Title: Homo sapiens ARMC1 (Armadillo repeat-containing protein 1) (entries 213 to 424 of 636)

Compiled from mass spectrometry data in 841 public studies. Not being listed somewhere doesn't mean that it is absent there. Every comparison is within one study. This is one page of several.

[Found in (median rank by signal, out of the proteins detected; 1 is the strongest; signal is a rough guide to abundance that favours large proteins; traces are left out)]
primary hepatocytes | rank 2400 of 5400 (2 studies, 2300 to 2500)
K029A cells | rank 2700 of 6600 (1 study)
SW1990 cells | rank 2700 of 7000 (1 study)
AML cells | rank 2500 of 5800 (4 studies, 1700 to 3200)
ME-1 cells | rank 2500 of 5800 (1 study)
liver metastasis | rank 2800 of 7000 (1 study)
GSC456 glioblastoma stem cells | rank 2800 of 7000 (1 study)
Huh7 cells (Homo sapiens with MERS coronavirus) | rank 2700 of 6900 (1 study)
LNCaP cells | rank 2600 of 6000 (5 studies, 1600 to 3000)
HUVEC | rank 3100 of 8900 (2 studies, 2500 to 3800)
osteosarcoma cells | rank 2800 of 7100 (1 study)
U251 cells | rank 2500 of 5400 (3 studies, 1900 to 2600)
hESC-derived organoids | rank 2800 of 7200 (1 study)
colorectal adenoma | rank 2400 of 5200 (2 studies, 1400 to 3400)
colon cancer cells | rank 2600 of 6100 (1 study)
22Rv1 cells | rank 2500 of 5600 (6 studies, 1700 to 2900)
HCT-15 cells | rank 2500 of 5400 (1 study)
skin mast cells | rank 1800 of 2900 (1 study)
DAOY cells | rank 2600 of 5900 (2 studies, 2300 to 2800)
AML blasts | rank 2400 of 5000 (1 study)
MM6 cells | rank 2600 of 5900 (1 study)
A1847 cells | rank 2200 of 4400 (1 study)
LS174T cells | rank 2600 of 6000 (1 study)
92-1 cells | rank 1800 of 2900 (1 study)
iPS cells | rank 2200 of 4300 (3 studies, 2100 to 3300)
HaCaT cells (Homo sapiens with Human alphaherpesvirus 1) | rank 2600 of 5800 (1 study)
U2OS cells | rank 2800 of 6700 (12 studies, middle half 2400 to 3200)
SUM159PT cells | rank 2500 of 5600 (5 studies, 1700 to 2600)
mammary epithelial and breast cancer cell lines | rank 2200 of 4300 (1 study)
SCaBER cells | rank 2500 of 5400 (1 study)
intestinal epithelial cell monolayers | rank 2500 of 5500 (1 study)
CD4+ T cells | rank 3000 of 7700 (2 studies, 1000 to 5000)
THP-1 macrophages | rank 2500 of 5500 (5 studies, 1900 to 3500)
SH-SY5Y cells | rank 3000 of 7500 (13 studies, middle half 2300 to 3500)
Huh7 cells | rank 2900 of 7300 (10 studies, middle half 2500 to 3100)
LX-2 cells | rank 2900 of 7300 (2 studies, 2700 to 3200)
MDA-MB-231-LM2 cells | rank 2600 of 5600 (1 study)
KG-1 cells | rank 2700 of 6000 (1 study)
lung | rank 2900 of 7300 (4 studies, 1700 to 3400)
bronchial epithelial cells | rank 2500 of 5500 (1 study)
skeletal muscle fibers | rank 1900 of 3200 (1 study)
HLE-B3 cells | rank 2300 of 4600 (1 study)
U1 cells (Homo sapiens with Human immunodeficiency virus 1) | rank 2800 of 6400 (1 study)
SEM cells | rank 3100 of 8100 (1 study)
adipocytes | rank 2100 of 3700 (2 studies, 1700 to 2500)
293T cells (Homo sapiens with Severe acute respiratory syndrome coronavirus 2) | rank 3000 of 7600 (1 study)
Ewing sarcoma xenograft tumors (Homo sapiens with Mus musculus) | rank 2600 of 5600 (1 study)
dermal fibroblasts | rank 2600 of 5900 (5 studies, 1900 to 3700)
HEK293T cells | rank 2600 of 5700 (35 studies, middle half 2100 to 3000)
pelvis bone marrow | rank 2600 of 5500 (1 study)
iPSC-derived cardiac cells | rank 2900 of 6800 (1 study)
MEG-01 cells | rank 3000 of 7300 (2 studies, 2100 to 3900)
vertebra bone marrow | rank 2600 of 5400 (1 study)
OPM-2 cells | rank 3100 of 8100 (1 study)
pancreatic stroma | rank 2500 of 5300 (1 study)
high-grade glioma | rank 2400 of 4600 (1 study)
neutrophils | rank 2100 of 3800 (2 studies, 980 to 3300)
fibroblasts | rank 2900 of 7000 (4 studies, 2300 to 4800)
RS4;11 cells | rank 2700 of 5800 (1 study)
hematopoietic stem cells | rank 2100 of 3500 (1 study)
EOL-1 cells | rank 2700 of 5900 (1 study)
kidney | rank 2300 of 4200 (2 studies, 2200 to 2400)
COR-L24 cells | rank 3200 of 8500 (1 study)
midbrain organoids | rank 2300 of 4400 (2 studies, 1600 to 3100)
skin tumor | rank 2800 of 6500 (1 study)
N/TERT-1 keratinocytes | rank 2900 of 6900 (1 study)
coronary artery smooth muscle cells | rank 2200 of 4000 (1 study)
iPSC-derived macrophages | rank 2800 of 6400 (2 studies, 2400 to 3200)
H1944 cells | rank 1800 of 2700 (1 study)
mature monocyte-derived dendritic cells (Homo sapiens with human herpesvirus 2) | rank 2200 of 3800 (1 study)
glioblastoma cells | rank 2900 of 6800 (4 studies, 920 to 3800)
SIG-M5 cells | rank 2700 of 5800 (1 study)
lung tumor | rank 2700 of 5700 (4 studies, 1900 to 4300)
neuroblastoma cells | rank 2200 of 3800 (1 study)
DKFZ-BT66 cells | rank 2700 of 5700 (1 study)
HCCLM3 cells | rank 2700 of 5800 (1 study)
cortical organoids | rank 2500 of 4900 (4 studies, 2000 to 3100)
Ishikawa cells | rank 2900 of 6800 (1 study)
cardiac microtissue | rank 2000 of 3300 (1 study)
SKM-1 cells | rank 2800 of 6000 (1 study)
293T cells | rank 3100 of 7600 (1 study)
internal thoracic artery endothelial cells | rank 2000 of 3000 (1 study)
bronchial epithelial cells (Homo sapiens with Severe acute respiratory syndrome coronavirus 2) | rank 2600 of 5400 (1 study)
colon goblet cells | rank 3000 of 6800 (1 study)
SK-MEL-2 cells | rank 2900 of 6600 (1 study)
LGG275 astrocytoma cells | rank 2600 of 5300 (1 study)
esophagus | rank 2800 of 5900 (2 studies, 2000 to 3600)
jejunal mucosa | rank 2900 of 6400 (1 study)
glioblastoma primary cells | rank 2000 of 3200 (1 study)
MCF-7 cells | rank 2900 of 6500 (18 studies, middle half 2700 to 3200)
Caco-2 cells (Homo sapiens with Severe acute respiratory syndrome coronavirus 2) | rank 2500 of 4900 (3 studies, 1900 to 4900)
placenta barrier model | rank 3000 of 7000 (1 study)
A549 cells | rank 3000 of 6700 (22 studies, middle half 2600 to 3500)
SCC13 cells | rank 2400 of 4400 (1 study)
THP-1 cells | rank 2800 of 5900 (11 studies, middle half 2400 to 3000)
medulloblastoma | rank 3200 of 7700 (2 studies, 2400 to 4000)
thoracic aorta | rank 3000 of 6800 (1 study)
urothelial cells (Homo sapiens with BK polyomavirus) | rank 3200 of 7500 (1 study)
stem cell-derived cerebral organoids | rank 2700 of 5600 (1 study)
OCI-AML3 cells | rank 2400 of 4300 (3 studies, 2000 to 3100)
MOLT-4 cells | rank 2700 of 5600 (2 studies, 2200 to 3200)
skin | rank 2600 of 5200 (3 studies, 2200 to 3300)
Ewing sarcoma cells | rank 3100 of 7300 (1 study)
MEL202 R625G-DEG cells | rank 3200 of 7900 (1 study)
glioblastoma tumor | rank 2000 of 3100 (1 study)
peripheral blood AML blasts | rank 2700 of 5500 (1 study)
brain organoids (Homo sapiens with Oropouche virus) | rank 2600 of 5200 (1 study)
RPE1 cells | rank 2400 of 4200 (2 studies, 1600 to 3100)
HMEC-1 cells | rank 2100 of 3300 (1 study)
HCT116 cells | rank 2800 of 5900 (26 studies, middle half 2300 to 3300)
intestinal organoid monolayers (Homo sapiens with microbial community) | rank 2900 of 6300 (1 study)
cardiac organoids | rank 2700 of 5200 (2 studies, 2000 to 3300)
MDA-MB-415 cells | rank 2300 of 4000 (1 study)
hepatic stellate cells | rank 3000 of 6400 (1 study)
Flp-In 293 cells | rank 3200 of 7700 (1 study)
pancreatic neuroendocrine neoplasm | rank 3100 of 7000 (1 study)
colorectal tumor | rank 3300 of 8000 (2 studies, 3200 to 3500)
CD4+ CAR-T cells | rank 2600 of 5100 (1 study)
T cells | rank 2600 of 4800 (4 studies, 1900 to 3000)
UT-7 cells | rank 2800 of 5900 (1 study)
iPSC-derived neural cells | rank 3400 of 8300 (1 study)
colon organoids | rank 2600 of 4800 (2 studies, 1500 to 3600)
A549 cells (Homo sapiens with Influenza A virus) | rank 3100 of 7100 (4 studies, 2100 to 4200)
stem cell-derived cardiomyocyte aggregates | rank 2300 of 4000 (1 study)
exocrine pancreas parenchyma | rank 2800 of 5900 (1 study)
MKL-1 cells (Homo sapiens with Merkel cell polyomavirus) | rank 2300 of 3900 (1 study)
HL-60 cells | rank 2800 of 5700 (3 studies, 2600 to 3100)
jejunal enteroids | rank 3100 of 6700 (1 study)
keratinocytes | rank 2400 of 4200 (3 studies, 2300 to 2500)
melanoma | rank 3200 of 7400 (2 studies, 2900 to 3500)
low-grade serous ovarian cancer cells | rank 2200 of 3400 (1 study)
HEL cells | rank 2800 of 5500 (1 study)
OVSAHO cells | rank 2600 of 5000 (1 study)
tumor pericytes | rank 2800 of 5600 (1 study)
B cells | rank 2600 of 4900 (2 studies, 1800 to 3400)
gastric cancer cell lines | rank 3200 of 7500 (1 study)
T-REx-293 cells | rank 3500 of 8900 (1 study)
bronchial epithelial cells (Homo sapiens with Severe acute respiratory syndrome-related coronavirus) | rank 2800 of 5400 (1 study)
SeAx cells | rank 2200 of 3500 (1 study)
MIA PaCa-2 cells | rank 2900 of 6100 (8 studies, middle half 2600 to 3300)
OKF6/TERT1 cells | rank 2400 of 4100 (1 study)
pancreatic stellate cells | rank 2500 of 4200 (1 study)
EA.hy926 cells | rank 3400 of 7900 (2 studies, 2800 to 3900)
regulatory T cells | rank 2100 of 3100 (1 study)
U-87 MG cells | rank 3400 of 7900 (2 studies, 3100 to 3600)
SNU-387 cells | rank 3000 of 6300 (2 studies, 2400 to 3600)
BT-20 cells | rank 2900 of 6000 (2 studies, 2100 to 3800)
HSMM-C3 cells | rank 2400 of 4100 (1 study)
kidney cortex | rank 2600 of 4600 (2 studies, 2100 to 3000)
kidney tubular epithelial cells | rank 3600 of 9200 (1 study)
RKO cells | rank 3200 of 7100 (4 studies, 1700 to 3800)
OCI-AML2 cells | rank 3000 of 6100 (1 study)
OV81.2 cells | rank 3200 of 7200 (1 study)
kidney tubulointerstitium | rank 3100 of 6800 (1 study)
luminal progenitor cells | rank 2900 of 5800 (1 study)
LM2 cells | rank 3300 of 7400 (1 study)
Panc-1 cells | rank 3100 of 6600 (5 studies, 1400 to 3500)
1BR3-hTERT cells | rank 3300 of 7400 (1 study)
head and neck squamous cell carcinoma tumor | rank 3700 of 9200 (1 study)
astrocytes (Homo sapiens with Human immunodeficiency virus 1 with Severe acute respiratory syndrome coronavirus 2) | rank 2900 of 5600 (1 study)
Mono-Mac-6 cells | rank 3000 of 6000 (1 study)
endothelial cells | rank 2500 of 4300 (1 study)
DKFZ-BT40 cells | rank 2900 of 5600 (1 study)
NCI-H1568 cells | rank 3200 of 7200 (1 study)
IMR-90 cells | rank 3300 of 7500 (1 study)
N/TERT keratinocytes | rank 2600 of 4700 (1 study)
GP2d cells | rank 3000 of 6200 (1 study)
Capan-2 cells | rank 2700 of 4900 (1 study)
monocyte-derived mature dendritic cells (Homo sapiens with Human alphaherpesvirus 2) | rank 2400 of 3900 (1 study)
astrocytes (Homo sapiens with Severe acute respiratory syndrome coronavirus 2) | rank 2900 of 5600 (1 study)
KM12 cells | rank 2900 of 5500 (2 studies, 2400 to 3400)
ALL-SIL cells | rank 2200 of 3300 (1 study)
low-grade serous ovarian carcinoma cell lines | rank 2900 of 5500 (1 study)
HFFF2 cells (Homo sapiens with Human betaherpesvirus 5) | rank 3200 of 6800 (1 study)
PNT1A cells | rank 2800 of 5300 (1 study)
memory T cells | rank 2900 of 5500 (1 study)
oral squamous cell carcinoma | rank 2600 of 4600 (1 study)
A549-ACE2 cells | rank 2900 of 5400 (2 studies, 2200 to 3500)
iPSC-derived neurons | rank 3400 of 7500 (4 studies, 2300 to 3600)
U937 cells | rank 3100 of 6100 (4 studies, 2700 to 4100)
craniopharyngioma | rank 2400 of 3600 (1 study)
soleus muscle | rank 2300 of 3600 (1 study)
MD55A3 cells | rank 3400 of 7700 (1 study)
Kasumi-1 cells | rank 2800 of 5200 (2 studies, 2700 to 2900)
A-498 cells | rank 3400 of 7400 (1 study)
SW480 and SW620 cells | rank 2400 of 3700 (1 study)
giant cell tumor of bone cells | rank 3300 of 7000 (1 study)
pancreas | rank 3100 of 6200 (3 studies, 960 to 3400)
SK-OV-3 cells | rank 2800 of 4900 (2 studies, 2300 to 3200)
umbilical vein endothelial cells | rank 3000 of 5900 (3 studies, 2400 to 3300)
choroid plexus organoids | rank 3100 of 6300 (1 study)
SET-2 cells | rank 3000 of 5900 (1 study)
OCI-AML5 cells | rank 3000 of 5900 (1 study)
TEX cells | rank 3200 of 6800 (1 study)
fibroblasts (Homo sapiens with human cytomegalovirus) | rank 3200 of 6600 (1 study)
pancreatic tumor | rank 3600 of 8200 (2 studies, 2600 to 4700)
HFF-1 cells | rank 3400 of 7200 (2 studies, 3000 to 3700)
iPSC-derived cortical neurons | rank 2900 of 5500 (2 studies, 2500 to 3400)
skin fibroblasts | rank 3400 of 7300 (2 studies, 2800 to 4100)
ES-2 cells | rank 2800 of 4800 (1 study)
ML-2 cells | rank 3000 of 5800 (1 study)
SD-1 cells | rank 3000 of 5700 (1 study)
iPSC-derived cardiomyocyte differentiation culture | rank 2600 of 4400 (1 study)
glioma stem cells | rank 3700 of 8500 (2 studies, 3300 to 4100)
PLB-985 cells | rank 3100 of 5900 (1 study)
hepatic progenitor cells | rank 2300 of 3400 (1 study)
CD34+ bone marrow cells | rank 2600 of 4100 (1 study)
liver sinusoidal endothelial cells | rank 3300 of 6800 (1 study)
myotubes | rank 2800 of 4800 (1 study)
astrocytes | rank 3000 of 5600 (1 study)
embryonic stem cells | rank 3400 of 7200 (5 studies, 2100 to 3600)
H4 neuroglioma cells | rank 2400 of 3500 (1 study)